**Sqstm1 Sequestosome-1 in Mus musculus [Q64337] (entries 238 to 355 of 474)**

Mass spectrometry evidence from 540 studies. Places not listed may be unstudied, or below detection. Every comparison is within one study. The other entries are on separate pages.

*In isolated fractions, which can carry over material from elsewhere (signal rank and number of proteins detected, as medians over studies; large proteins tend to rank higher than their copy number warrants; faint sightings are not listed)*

- iKras PDAC cells, RNA-bound proteins (OOPS interface) [#430 of 2600 (1 study)]
- C2C12 cells, nucleus [#760 of 5800 (1 study)]
- macrophages, ribosomes [#420 of 1400 (1 study)]
- bone marrow, cytoplasm [#970 of 7300 (1 study)]
- liver, extracellular matrix [#640 of 2800 (1 study)]
- skeletal muscle, insoluble fraction [#520 of 1800 (1 study)]
- hepatic stellate cells, membranes [#810 of 3900 (1 study)]
- J774 macrophages, light membranes [#780 of 3100 (1 study)]
- kidney, nuclear extract [#1200 of 7200 (1 study)]
- primary myoblasts, cytoplasm [#880 of 3800 (1 study)]
- C2C12 cells, cytoplasm [#1200 of 6900 (1 study)]
- T-cell blasts, T-cell immunological synaptosomes [#900 of 3300 (1 study)]
- embryonic stem cells, nucleus [#1400 of 6700 (1 study)]
- liver, nuclear extract [#1500 of 6500 (1 study)]
- spinal cord, insoluble fraction [#1100 of 3800 (1 study)]
- lung, nuclear extract [#1600 of 7400 (1 study)]
- small intestinal epithelial cells, cytosol [#1400 of 4900 (1 study)]
- small intestinal epithelial cells, membranes [#1700 of 6400 (1 study)]

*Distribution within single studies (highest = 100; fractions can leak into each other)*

- cultured microglia 100, BV-2 cells 64, microglia 8
- skeletal muscle 100, heart 48, liver 40, bone marrow 40, down to stomach 17
- dorsal root ganglion 100, dorsal spinal cord 44, paw skin 35, sciatic nerve 28
- fractions of 4T1 cells: blebbisomes 100, large extracellular vesicles 65, motile vesicles 56, small extracellular vesicles 34, down to 2800 g pellet 10

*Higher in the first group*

- 3T3-L1 adipocytes differentiated in culture | Lactobacillus reuteri lysate vs untreated, day 8 of differentiation | 2.4-fold (n=4)
- mouse 661W photoreceptor-derived cells | 50 uM H2O2 for 6 h vs untreated | 1.7-fold (n=3)
- mouse 661W photoreceptor-derived cells | 50 uM H2O2 for 12 h vs untreated | 1.6-fold (n=3)
- primary B cells from mouse lymph nodes, activated in culture | LPS + IL-4 stimulation vs naive | 5.8-fold (n=3)
- primary B cells from mouse lymph nodes | activated vs naive | 5.6-fold (n=3)
- CD19+ B cells sorted from lymph nodes of adult C57BL/6 mice | LPS and IL-4 (24 h) vs naive | 3.7-fold (n=3)
- splenic CD23+ B cells from mice, purified and stimulated in vitro | TLR9 ligand added vs none, in wild-type B cells stimulated with anti-IgM and anti-CD40 | 1.6-fold (n=4)
- splenic CD23+ B cells from mice, purified and stimulated in vitro | TLR9 ligand added vs none, in Rock1 knockout B cells stimulated with anti-IgM and anti-CD40 | 1.5-fold (n=4)
- B cells purified from lymph nodes of adult C57BL/6 mice | anti-CD40 (40 h) vs naive | 1.9-fold (n=3)
- B cells purified from lymph nodes of adult C57BL/6 mice | anti-CD40 + IL-4 (40 h) vs naive | 2.6-fold (n=3)
- B cells purified from lymph nodes of adult C57BL/6 mice | anti-IgM (40 h) vs naive | 2.6-fold (n=3)
- B cells purified from lymph nodes of adult C57BL/6 mice | anti-IgM + anti-CD40 (40 h) vs naive | 2.7-fold (n=3); this study has 2 more such comparisons
- membrane fraction of bone marrow cells from INR leukemic mice cultured ex vivo | methyl beta-cyclodextrin (24 h) vs vehicle | 3.3-fold (n=3)
- cytoplasmic fraction of bone marrow cells from INR leukemic mice co-cultured with bone marrow endothelial cells | Compound 27 Elovl1 inhibitor (5 days) vs vehicle | 2.5-fold (n=3)
- membrane fraction of bone marrow cells from INR leukemic mice co-cultured with bone marrow endothelial cells | Compound 27 Elovl1 inhibitor (7 days) vs vehicle | 2-fold (n=3)
- GM-CSF-induced bone marrow-derived dendritic cells from mice | MHV-A59 infection (24 h) vs mock | 3.9-fold (n=3)
- bone marrow-derived macrophages from mice | LPS (24 h) vs untreated, wild type | quantified only in WT LPS 24h (n=3)
- bone marrow-derived macrophages of C57BL/6 mice differentiated in culture with CSF1 | CpdA vs untreated | 2.8-fold (n=3)
- bone marrow-derived macrophages of C57BL/6 mice differentiated in culture with CSF1 | LPS vs untreated | 2.7-fold (n=3)
- bone marrow-derived macrophages of C57BL/6 mice differentiated in culture with CSF1 | CpdA with LPS vs LPS alone | 2.6-fold (n=3)
- conditioned medium (secretome) of cultured wild-type mouse bone marrow-derived macrophages | M1 polarisation vs M0, wild-type macrophages | 1.7-fold (n=4)
- conditioned medium (secretome) of cultured c-Rel knockout mouse bone marrow-derived macrophages | M1 polarisation vs M0, c-Rel knockout macrophages | 1.8-fold (n=4)
- bone marrow-derived macrophages differentiated in vitro with M-CSF from C57BL/6J mice | LPS (10 ng/ml, 24 h) vs untreated | 2.3-fold (n=4)
- bone marrow-derived macrophages from C57BL/6 mice differentiated in culture with M-CSF | PGN4.9 nanoadjuvant vs no nanoadjuvant, in IL-4-polarised macrophages | 9-fold (n=3)
- neutrophil extracellular traps released by mouse bone marrow neutrophils | LPS vs unstimulated | 1.8-fold (n=3)
- brown adipose tissue of mice | Emc3 knockout vs floxed control | 6.9-fold (n=3)
- C2C12 mouse myotubes | sorafenib vs DMSO | 4-fold (n=3)
- primary CD4+ T cells from mice transduced with an empty vector | CD3/CD28 activation for 24 h vs non-stimulated, empty vector | 1.6-fold (n=4)
- primary CD4+ T cells from mice transduced with an empty vector | CD3/CD28 activation for 48 h vs non-stimulated, empty vector | 2-fold (n=4)
- anti-CD3-activated CD8 T cells from spleens of OT-I/Cas9 mice, expanded in culture | AGN192403 vs vehicle | 1.7-fold (n=3)
- mouse CD8 T cells activated and expanded in culture for 8 days | Dot1l knockout vs wild type | 2-fold (n=4)
- mouse CD8 T cells activated and expanded in culture for 8 days | SGC-0946 vs DMSO | 1.8-fold (n=4)
- CD8+ T cells from wild-type mice | CD3/CD28 stimulation for 48 h vs not stimulated, Foxk1 knockout | 2.4-fold (n=4)
- EpCAM+ colonic epithelial cells sorted from distal colon of C57BL/6 mice | wild-type C. rodentium-attached cells (6 dpi) vs uninfected | 1.7-fold (n=3)
- EpCAM+ colonic epithelial cells sorted from distal colon of C57BL/6 mice | CRM12 C. rodentium-attached cells (6 dpi) vs uninfected | 1.8-fold (n=3)
- EpCAM+ colonic epithelial cells sorted from distal colon of C57BL/6 mice | C. rodentium-attached vs non-attached cells, CRM12 infection at 6 dpi | 1.4-fold (n=3)
- primary cortico-hippocampal neurons from Atg16l1flox:CAG-CreTmx mice cultured in vitro | Atg16l1 knockout (tamoxifen) vs wild type (ethanol) | 4.5-fold (n=3)
- in vitro activated cytotoxic T lymphocytes from mouse, maintained in IL-2 | Usp30 knockout vs wild type, IL-2 maintained | 2.8-fold (n=4)
- in vitro activated cytotoxic T lymphocytes from mouse, maintained in IL-2 | Usp30 knockout vs wild type, both restimulated with anti-CD3 for 4.5 h | 3.2-fold (n=4)
- in vitro activated cytotoxic T lymphocytes from mouse, maintained in IL-2 | Usp30 knockout vs wild type, both restimulated with anti-CD3 for 4.5 h plus cycloheximide | 3.6-fold (n=4)
- TRF2ts Trf2-/-;p53-/- mouse embryonic fibroblasts | LB100 vs control shRNA without drug, both after 3 h telomere uncapping at 37 °C | 2-fold (n=3)
- mouse embryonic stem cells (E14TG2a) differentiated towards epiblast-like cells | 6 h of epiblast-like cell induction vs untreated | 1.7-fold (n=4)
- mouse E14Tg2a embryonic stem cells | 2iL to serum/LIF for 1 day vs 2iL | 2-fold (n=3)
- mouse embryonic stem cell-derived gastruloids | 48 h vs 0 h | 1.8-fold (n=3)
- heart tissue of mice | heterozygous Chchd10 mutant knock-in vs wild type | 3-fold (n=4)
- hearts of mice | AAV wild-type Rbm20 vs PBS, in wild-type mice | 2.2-fold (n=4)
- hearts of mice | Rbm20-R636Q homozygous (DCM) vs wild type, both given PBS | 2.2-fold (n=4)
- mouse Hepa1-6 hepatoma cells | 6-AN/Cys@ZIF-8 (24 h) vs untreated | 4.9-fold (n=4)
- mouse HL-1 cardiomyocyte cells | hypoxia (10% O2) 24 h vs normoxia | 4.9-fold (n=3)
- immortalized adult-derived mouse microglial (IMG) cells | LPS (24 h) vs untreated, in wild type cells | 5.6-fold (n=3)
- immortalized adult-derived mouse microglial (IMG) cells | LPS (24 h) vs untreated, in Kdm5b knockout cells | 3.2-fold (n=3)
- immortalized bone marrow-derived macrophages (iBMDMs) from mouse | LPS (200 ng/ml, 8 h) vs untreated | 2.4-fold (n=4)
- immortalised bone marrow-derived macrophages (iBMDM) from mice, control sgRNA | LPS (6 h) vs untreated | 2.7-fold (n=4)
- immortalised bone marrow-derived macrophages (iBMDM) from mice, control sgRNA | LPS (12 h) vs untreated | 2.8-fold (n=4)
- immortalized bone-marrow-derived macrophages from mice | Pam3CSK4 (100 ng/mL, 6 h) vs untreated | 3.6-fold (n=3)
- immortalized bone-marrow-derived macrophages from mice | extracellular Kdo2-lipid A (1 ng/mL, 24 h) vs untreated | 2.6-fold (n=3)
- immortalized bone-marrow-derived macrophages from mice | transfected Kdo2-lipid A (1 ng/mL, 24 h) vs untreated | 2-fold (n=3)
- immortalized bone-marrow-derived macrophages from mice | Pam3CSK4 priming then transfected Kdo2-lipid A vs untreated | 3.6-fold (n=3)
- immortalized bone-marrow-derived macrophages from mice | Pam3CSK4 priming then transfected lipid IVa vs untreated | 2-fold (n=3)
- immortalized mouse macrophages (wild type) | LPS (6 h) vs untreated | 1.5-fold (n=3)
- immortalized mouse macrophages (wild type) | LPS (24 h) vs untreated | 1.5-fold (n=3)
- immortalized mouse macrophages with CRISPR MARCKS knockout | LPS (6 h) vs untreated, in MARCKS knockout cells | 1.5-fold (n=3)
- J774.2 mouse macrophage cells | Mycobacterium tuberculosis infection (MOI 5, 24 h) vs uninfected | 5.9-fold (n=3)
- J774A.1 mouse macrophage cells | infection with M. smegmatis grown in 7H9 + glycerol (12 h) vs uninfected | 2.4-fold (n=3)
- extracellular vesicles from J774 mouse macrophage cultures | Coxiella burnetii infection vs uninfected | 1.8-fold
- cultured mouse keratinocytes co-cultured with dermal fibroblasts | Foxn1 overexpression vs GFP control, both in normoxia | 1.8-fold
- cultured mouse keratinocytes co-cultured with dermal fibroblasts | Foxn1 overexpression vs GFP control, both in hypoxia | 1.9-fold
- kidney of adult male C57BL/6 mice | sepsis-associated acute kidney injury vs sepsis without kidney injury, both 24 h after LPS | 1.8-fold (n=6)
- kidney of male mice | ischemia-reperfusion injury vs sham, both on control diet | 3.5-fold (n=3)
- kidney of male mice | ischemia-reperfusion injury vs sham, both on methionine-deprived diet | 1.7-fold (n=3)
- Slc33a1 knockout KPK mouse lung cancer cells | Slc33a1 knockout with empty vector vs Slc33a1 cDNA add-back | 1.8-fold (n=3)
- whole lenses of postnatal day 1 C57BL/6J mice | K6W-Ub transgenic vs wild type, at postnatal day 1 | 2.1-fold (n=3)
- whole lenses of postnatal day 30 C57BL/6J mice vs whole lenses of postnatal day 1 C57BL/6J mice | postnatal day 30 vs postnatal day 1, wild type | 1.7-fold (n=3)
- livers of 5-week-old HyD-LIR flox/flox mice | hepatocyte-specific HyD-LIR-Venus expression (Alb-Cre) vs HyD-LIR flox/flox control without Cre | 35-fold
- liver of mice | CDAHFD vs regular chow | 2.6-fold (n=6)
- liver of male C57BL/6 mice | CCl4 vs olive oil control | 2.6-fold (n=3)
- livers of adult female mice after 24 h fasting | hepatocyte Tsc1 knockout with RagA GTP vs wild type | 2.4-fold (n=4)
- liver of mice | advanced NASH (fibrotic) vs normal | 2.1-fold (n=8)
- cytoplasmic fraction of livers from 3-month-old C57BL/6 mice | hepatocyte Atg7 knockout with p62 T352A vs control | 30-fold
- liver of mice | partial hepatectomy vs control | 2.2-fold (n=7)
- mouse macrophages in culture | Neisseria OMVs (50 µg/mL, 24 h) vs PBS | 6.7-fold (n=3)
- macrophages differentiated in culture from mouse Hoxb8 progenitors with M-CSF | LPS (100 ng/ml, 24 h) vs untrained | 5.5-fold (n=4)
- macrophages differentiated in culture from mouse Hoxb8 progenitors with M-CSF | poly(I:C) (10 µg/ml, 24 h) vs untrained | 3.6-fold (n=4)
- cultured primary mouse mast cells | IL-4 vs untreated | 1.5-fold (n=4)
- cultured primary mouse mast cells | IL-4 and IL-33 vs untreated | 2.4-fold (n=4)
- cultured primary mouse mast cells | IgE, IL-4 and IL-33 vs untreated | 2.6-fold (n=4)
- mouse MBEC4 brain microvascular endothelial cells | low arginine vs normal arginine medium, both with DMSO | 2.5-fold (n=3)
- mouse MBEC4 brain microvascular endothelial cells | low arginine vs normal arginine medium, both with GCN2iB | 2.8-fold (n=3)
- matrix vesicles isolated from extracellular matrix of MC3T3-E1 mouse osteoblast cultures | day 21 vs day 7 of osteogenic differentiation | 1.4-fold (n=3)
- mouse embryonic fibroblast (MEF) cells | osmotic stress (sucrose 450 mosm/L, 24 h) vs control medium, both mock transfected | 6.4-fold (n=5)
- mouse embryonic fibroblast (MEF) cells | osmotic stress (sucrose 450 mosm/L, 24 h) vs control medium, both Bpgm knockdown | 5.4-fold (n=5)
- acutely isolated (CD11b MACS) microglia from mice | Cln3Δex7/8 homozygous vs control, at 12 months of age | 1.5-fold (n=4)
- MutuDC dendritic cell line from mouse | CpG vs mock | 3.4-fold (n=3)
- MutuDC dendritic cell line from mouse | bafilomycin A1 vs mock | 2-fold (n=3)
- naive CD4+ T cells purified from spleens of mice | 24 h activation with anti-CD3/CD28 vs resting, young mice | 1.6-fold (n=3)
- mouse NIH-3T3 fibroblasts | valinomycin vs vehicle | 4.4-fold (n=3)